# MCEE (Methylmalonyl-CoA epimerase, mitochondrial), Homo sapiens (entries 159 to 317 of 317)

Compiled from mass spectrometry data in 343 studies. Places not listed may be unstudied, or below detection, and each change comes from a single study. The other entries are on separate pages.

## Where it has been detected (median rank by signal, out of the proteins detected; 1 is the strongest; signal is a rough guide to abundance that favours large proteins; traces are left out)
* HPAC cells [#3900 of 6100 (1 study)]
* cardiac endothelial cells [#4600 of 8400 (1 study)]
* white matter [#4100 of 6900 (1 study)]
* LP-1 cells [#4500 of 8100 (1 study)]
* THP-1 macrophages (Homo sapiens with Vaccinia virus) [#4300 of 7200 (1 study)]
* Caco-2 cells (Homo sapiens with Severe acute respiratory syndrome coronavirus 2) [#4400 of 7400 (1 study)]
* urothelial cells [#4400 of 7500 (1 study)]
* SW1990 cells [#4200 of 7000 (1 study)]
* SW480 cells [#4500 of 7900 (3 studies, 4300 to 5500)]
* SNU-423 cells [#4100 of 6600 (1 study)]
* prostate cancer cells [#5100 of 9600 (1 study)]
* OPM-2 cells [#4700 of 8100 (1 study)]
* hippocampal graft (Homo sapiens with Mus musculus) [#4500 of 7600 (1 study)]
* AsPC-1 cells [#4300 of 6700 (1 study)]
* U2OS cells [#4700 of 8100 (4 studies, 3800 to 6500)]
* PC-3 cells [#4500 of 7600 (3 studies, 3200 to 5300)]
* microglia [#4400 of 7200 (1 study)]
* RC-K8 cells [#4600 of 7800 (1 study)]
* enteroids [#4200 of 6300 (1 study)]
* bone marrow mesenchymal stromal cells [#4000 of 5800 (1 study)]
* SK-N-BE(2) cells [#4600 of 7600 (1 study)]
* Calu-3 cells [#4600 of 7400 (2 studies, 4000 to 5200)]
* K562 cells [#4400 of 7000 (2 studies, 3800 to 5100)]
* endothelial colony forming cells [#4800 of 8300 (1 study)]
* OV231 cells [#4500 of 7200 (1 study)]
* 293T cells [#4700 of 7600 (1 study)]
* 293T cells (Homo sapiens with Severe acute respiratory syndrome coronavirus 2) [#4700 of 7600 (1 study)]
* U1 cells (Homo sapiens with Human immunodeficiency virus 1) [#4300 of 6400 (1 study)]
* lung endothelial cells [#5000 of 8500 (1 study)]
* THP-1 macrophages [#4600 of 7100 (1 study)]
* brain endothelial cells [#5100 of 8500 (1 study)]
* A-498 cells [#4700 of 7400 (1 study)]
* jejunal enteroids [#4500 of 6700 (1 study)]
* liver endothelial cells [#5100 of 8400 (1 study)]
* iPSC-derived dopaminergic neurons [#5200 of 8800 (1 study)]
* aortic endothelial cells [#5100 of 8600 (1 study)]
* CD34+ hematopoietic stem/progenitor cells [#4600 of 7000 (1 study)]
* HEK293 cells [#5000 of 8200 (5 studies, 4900 to 6900)]
* NB1 cells [#4500 of 6700 (1 study)]
* HUVEC [#5300 of 8900 (2 studies, 5300 to 5400)]
* HMC3 cells [#5100 of 8100 (2 studies, 4600 to 5600)]
* HFFF-TERT fibroblasts (Homo sapiens with human cytomegalovirus) [#4900 of 7300 (1 study)]
* iPSC-derived astrocytes (Homo sapiens with JC polyomavirus) [#5000 of 7600 (1 study)]
* N/TERT-1 keratinocytes [#4800 of 6900 (1 study)]
* Calu-3 cells (Homo sapiens with Severe acute respiratory syndrome coronavirus 2) [#4900 of 7400 (3 studies, 4200 to 5100)]
* kidney endothelial cells [#5300 of 8500 (1 study)]
* NCI-H660 cells [#5600 of 9500 (1 study)]
* HFFF-TERT fibroblasts (Homo sapiens with Vaccinia virus) [#4900 of 7200 (1 study)]
* iPSC-derived retinal pigment epithelium [#5000 of 7600 (1 study)]
* iPSC-derived neuronal cells [#5100 of 7600 (1 study)]
* metastatic pancreatic ductal adenocarcinoma tumor [#4900 of 7000 (1 study)]
* OCI-Ly1 cells [#5200 of 7900 (1 study)]
* HaCaT cells [#5400 of 8400 (1 study)]
* 1BR3-hTERT cells [#5100 of 7400 (1 study)]
* colon organoids [#5100 of 7400 (1 study)]
* Jurkat cells [#5300 of 8000 (4 studies, 3700 to 6100)]
* induced pluripotent stem cells [#5600 of 8700 (2 studies, 5200 to 6000)]
* SW1463 cells [#5600 of 8600 (1 study)]
* kidney tubular epithelial cells [#5800 of 9200 (1 study)]
* A549 cells (Homo sapiens with Influenza A virus) [#5800 of 8600 (1 study)]
* medulloblastoma [#5700 of 8200 (1 study)]
* 1321N1 cells [#6600 of 11000 (1 study)]
* medulloblastoma tumor [#5800 of 8300 (1 study)]
* head and neck squamous cell carcinoma tumor [#6400 of 9200 (1 study)]
* MDA-MB-468 cells [#7100 of 11000 (1 study)]
* LS180 cells [#7400 of 11000 (1 study)]

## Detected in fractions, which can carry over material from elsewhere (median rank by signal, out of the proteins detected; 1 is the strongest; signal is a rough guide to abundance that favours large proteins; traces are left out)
* engineered vascular tissue, soluble extract [#2400 of 8100 (1 study)]

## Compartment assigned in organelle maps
* mitochondrion [NCI-H2009 cells, MRC-5 cells, HFFF2 cells, fibroblasts, U2OS cells, HEK293 cells, SGBS adipocytes, THP-1 cells, A549 cells]

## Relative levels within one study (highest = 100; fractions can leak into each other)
* haematopoietic and lymphoid cancer cell lines 100, large intestine cancer cell lines 77, prostate cancer cell lines 74, autonomic ganglia cancer cell lines 72, down to pleura cancer cell lines 38
* T47D cells 100, HCC1419 cells 80, MCF7 cells 55, MDA-MB-157 cells 53, down to HCC38 cells 31
* HCC2157 cells 100, HCC1937 cells 91, SUM185PE cells 64, MDA-MB-453 cells 58, down to BT-549 cells 42
* hepatocytes 100, Kupffer cells 11, hepatic stellate cells 1, liver sinusoidal endothelial cells 1
* SK-MEL-3 cells 100, SH-4 cells 32, RPMI-7951 cells 29, A375 cells 25, down to SK-MEL-1 cells 20
* Kasumi-10 cells 100, TALL-104 cells 81, CCRF-SB cells 51, A3 cells 51, down to P12-ICHIKAWA cells 22
* adipocytes 100, white adipose tissue 52, stromal vascular fraction 41
* HepG2 cells 100, SNU-387 cells 93, Huh7 cells 53, PLC/PRF/5 cells 35, down to HLE cells 12
* HepG2 cells 100, SNU-387 cells 92, Huh7 cells 53, PLC/PRF/5 cells 35, down to PH5CM-LTb1 cells 5

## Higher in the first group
* vemurafenib (24 h) vs untreated — human A375 melanoma cells — 1.5-fold (n=3)
* adipogenic differentiation (14 days) vs undifferentiated — human bone marrow-derived mesenchymal stromal cells expanded in culture — 2.9-fold (n=5)
* differentiated cells vs stem cells — differentiated epithelial cells of human colon organoids grown in vitro vs stem cells of human colon organoids grown in vitro — 1.6-fold (n=3)
* rosiglitazone vs solvent control — adipocytes differentiated in culture from stromal vascular fraction cells of human subcutaneous adipose tissue — 1.5-fold (n=7)
* gefitinib-resistant HCC827/GR vs parental HCC827 — human HCC827 lung adenocarcinoma cells — 1.7-fold (n=3)
* E326K GCase overexpression vs empty vector — human Flp-In T-REx HEK293 cells inducibly expressing V5-FLAG-tagged GCase or empty vector — 1.3-fold (n=2)
* venetoclax-azacitidine resistant subline vs parental — human HL-60 acute myeloid leukemia cells — 2.4-fold (n=4)
* narciclasine (24 h) vs DMSO — human HMC3 microglial cells — 2-fold (n=3)
* Torin2 (24 h) vs DMSO — human HMC3 microglial cells — 2.6-fold (n=3)
* MERS-CoV infection (24 h) vs mock — human Huh7 hepatoma cells — 1.3-fold (n=3)
* replicative senescent vs proliferative — NP-40-insoluble fraction of human IMR90 lung fibroblasts — 1.7-fold (n=4)
* replicative senescent vs proliferative, both ATP-supplemented — NP-40-insoluble fraction of human IMR90 lung fibroblasts — 1.5-fold (n=4)
* replicative senescent vs proliferative, both ATP-supplemented — NP-40-soluble fraction of human IMR90 lung fibroblasts — 1.5-fold (n=4)
* Inflachromene (5 days) vs untreated — proliferative early-passage human IMR90 lung fibroblasts — 1.9-fold (n=3)
* replicative senescence vs proliferative cells — human IMR90 lung fibroblasts — 1.5-fold (n=4)
* day 2 vs day 0 of neuronal differentiation — H9 human embryonic stem cells differentiating into induced neurons by NGN2 induction — 1.4-fold (n=2)
* day 4 vs day 0 of neuronal differentiation — H9 human embryonic stem cells differentiating into induced neurons by NGN2 induction — 1.8-fold (n=2)
* day 6 vs day 0 of neuronal differentiation — H9 human embryonic stem cells differentiating into induced neurons by NGN2 induction — 2-fold (n=2)
* day 8 vs day 0 of neuronal differentiation — H9 human embryonic stem cells differentiating into induced neurons by NGN2 induction — 1.7-fold (n=2); this study has 2 more such comparisons
* day 60 vs day 5 of maturation, wild type — human iPSC-derived cardiomyocytes — 13-fold (n=3)
* day 60 vs day 5 of maturation, cTnC D65A mutant — human iPSC-derived cardiomyocytes — 3.7-fold (n=3)
* day 17 of differentiation vs day 0 — human induced pluripotent stem cells differentiated into keratinocytes in culture — 3.5-fold (n=5)
* day 11 of differentiation vs day 0 iPSCs — human Ff-I01 iPSCs differentiated into hepatocyte-like cells in 2D culture — 2-fold (n=3)
* day 13 of differentiation vs day 0 iPSCs — human Ff-I01 iPSCs differentiated into hepatocyte-like cells in 2D culture — 4-fold (n=3)
* day 17 of differentiation vs day 0 iPSCs — human Ff-I01 iPSCs differentiated into hepatocyte-like cells in 2D culture — 12-fold (n=2)
* day 21 of differentiation vs day 0 iPSCs — human Ff-I01 iPSCs differentiated into hepatocyte-like cells in 2D culture — 9.4-fold (n=3)
* differentiation day 3 (72 h) vs proliferating myoblasts (day -1) — immortalized human KM155C25 skeletal muscle satellite cells — 1.4-fold (n=3)
* differentiation day 4 (96 h) vs proliferating myoblasts (day -1) — immortalized human KM155C25 skeletal muscle satellite cells — 1.5-fold (n=3)
* hepatocellular carcinoma vs intrahepatic cholangiocarcinoma on normal liver — fresh-frozen tumour tissue from patients with liver or bile duct cancers — 2.5-fold (n=6)
* 10 nM R1881 vs ethanol vehicle — human LNCaP cells grown in charcoal-stripped serum medium — 1.7-fold (n=3)
* compound T (48 h) vs DMSO — human LNCaP cells — 1.6-fold (n=3)
* long-term estrogen-deprived (LTED) cells in their own estrogen-free medium vs parental cells in normal medium — human MCF7 breast cancer cells — 1.5-fold (n=3)
* tamoxifen-resistant (TAMR) cells with 4-hydroxytamoxifen vs parental cells in normal medium — human MCF7 breast cancer cells — 2.2-fold (n=3)
* palbociclib (7 days) vs DMSO, in serum-containing medium — human MDA-MB-231 breast cancer cells — 2.8-fold (n=2)
* palbociclib (7 days) vs DMSO, serum-free medium for the last 24 h — human MDA-MB-231 breast cancer cells — 2.7-fold (n=3)
* E14 (1 µM, 18 h) vs DMSO — human MM.1S multiple myeloma cells — 2-fold (n=4)
* crenolanib plus HPI-1 combination vs DMSO control — human MOLM-14 acute myeloid leukemia cells — 1.3-fold (n=3)
* vvDD-IL2 vaccinia virus infection vs mock — human PANC-1 pancreatic carcinoma cells — 1.4-fold (n=4)
* sotorasib (5 days) vs DMSO — human pancreatic ductal adenocarcinoma cells — 1.7-fold (n=3)
* JWJ-01-306 (5 days) vs DMSO — human pancreatic ductal adenocarcinoma cells — 1.5-fold (n=3)
* 5 uM brequinar (7 days) vs DMSO — human PaTu-8902 pancreatic cancer cells — 1.3-fold (n=3)
* 10 µM TBBPS vs DMSO (8 days) — in vitro differentiated human SGBS adipocytes — 1.9-fold (n=4)
* long-term endurance training vs untrained, in men — vastus lateralis skeletal muscle of adult men — 1.5-fold (n=9)
* hypoxia vs normoxia, both at pH 6.4 — human SW1222 colorectal cancer cells — 1.8-fold (n=3)
* acidic pH 6.4 vs pH 7.4, both in hypoxia — human SW1222 colorectal cancer cells — 1.5-fold (n=3)
* MVA infection (12 h) vs mock-infected (12 h) — PMA-differentiated human THP-1 macrophages — 1.4-fold (n=2)
* MVA infection with cytosine arabinoside (12 h) vs mock-infected (12 h) — PMA-differentiated human THP-1 macrophages — 1.3-fold (n=2)
* DON vs untreated — human U1 promonocytic cells latently infected with HIV-1 — 1.3-fold (n=3)
* temozolomide for 6 days vs untreated — human U251 glioblastoma cells under continuous temozolomide treatment — 1.7-fold (n=5)
* DON plus prostratin vs untreated — human U937 promonocytic cells — 1.3-fold (n=3)
* etoposide-resistant WERI-ETOR vs parental WERI-RB1 — human WERI-RB1 retinoblastoma cells — 2.7-fold (n=5)
* aging vs control — human WI-38 fibroblast cells — 1.9-fold

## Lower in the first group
* EBV infection (2 days) vs uninfected — primary B cells isolated from human peripheral blood and cultured — 2-fold (n=3)
* EBV infection (4 days) vs uninfected — primary B cells isolated from human peripheral blood and cultured — 1.9-fold (n=3)
* EBV infection (7 days) vs uninfected — primary B cells isolated from human peripheral blood and cultured — 1.8-fold (n=3)
* colorectal cancer vs adenoma — colorectal carcinoma tissue vs colorectal adenoma tissue — 2.1-fold (n=30)
* neoplastic parenchyma vs histologically healthy acinar parenchyma — microdissected parenchymal regions of pancreas from pancreatic ductal adenocarcinoma patients — 5.3-fold (n=9)
* KRAS G13D vs wild-type KRAS expression — human HEK293 Flp-In T-REx cells with tetracycline-induced KRAS-APEX2 fusion — 1.7-fold (n=3)
* COX6B1 knockout vs wild type — human HEK293 cells — 1.8-fold (n=3)
* ATP5F1B knockout vs wild type — human HEK293 cells — 1.9-fold (n=3)
* hydrogen peroxide (2 h, lysed 24 h later) vs untreated — proliferative early-passage human IMR90 lung fibroblasts — quantified only in untreated (n=3)
* iPSC 201B7 vs parental dermal fibroblasts — human induced pluripotent stem cells 201B7 vs human dermal fibroblasts HDF1388 in culture — 2.4-fold (n=3)
* passage 0 vs day 17 of differentiation — human induced pluripotent stem cells differentiated into keratinocytes in culture — 1.6-fold (n=5)
* chronic BRAF-inhibitor resistant vs parental, both DMSO-treated — human K029A melanoma cells — 2.3-fold (n=3)
* MYLIP knockdown vs non-targeting control — lysosomes isolated by Lyso-IP from human K562 CRISPRi cells (total lysosomal extract) — 1.5-fold (n=3)
* chromophobe renal cell carcinoma tumour vs adjacent healthy kidney tissue — adjacent non-tumour kidney tissue from patients with chromophobe renal cell carcinoma — 2.2-fold (n=10)
* hepatocellular carcinoma tumor vs adjacent non-tumor tissue — liver tissue from patients with hepatocellular carcinoma — 3.2-fold (n=124)
* lymphocyte-rich hepatocellular carcinoma vs adjacent normal tissue — formalin-fixed paraffin-embedded liver tissue from patients with hepatocellular carcinoma — 2.1-fold (n=13)
* large cell carcinoma vs adenocarcinoma — early-stage non-small cell lung cancer tumours — 1.4-fold (n=22)
* large cell neuroendocrine carcinoma vs adenocarcinoma — early-stage non-small cell lung cancer tumours — 1.4-fold (n=10)
* pancreatic ductal adenocarcinoma vs normal — formalin-fixed paraffin-embedded pancreas tissue from people — quantified only in normal (n=9)
* signet ring carcinoma cells vs non-cancerous epithelial cells — laser-microdissected cells from formalin-fixed prostate tissue of a patient with signet ring cell carcinoma — 2.4-fold (n=3)
* JNJ-64619178 plus indisulam (96 h) vs DMSO — human PSN1 pancreatic cancer cells — 1.6-fold (n=8)
* 48 h after enzymatic dissociation vs undissociated monolayer — human induced pluripotent stem cell-derived retinal pigment epithelium monolayers — 1.4-fold (n=3)
* MPP8 knockout vs non-targeting control — human SK-N-BE2 neuroblastoma cells expressing Cas9 — quantified only in NTC control (n=3)

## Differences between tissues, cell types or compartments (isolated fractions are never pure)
* primary adipocytes vs stromal vascular fraction — Homo sapiens — 2.4-fold higher (n=7)
* membrane/organelle fraction vs cytosol, resting cells — Homo sapiens CD4+ T cells — 4.4-fold higher (n=3)
* hepatic stellate cells vs hepatocytes — Homo sapiens — 64-fold lower (n=3)
* HepG2 cells vs PH5CH hepatocytes — Homo sapiens — 4.2-fold higher (n=3)
* liver sinusoidal endothelial cells vs hepatocytes — Homo sapiens — 140-fold lower (n=3)
* ductal organoids vs exocrine tissue — Homo sapiens — 25-fold lower (n=2)
* type 2 vs type 1 fibres, before training — Homo sapiens — 2.3-fold lower (n=4)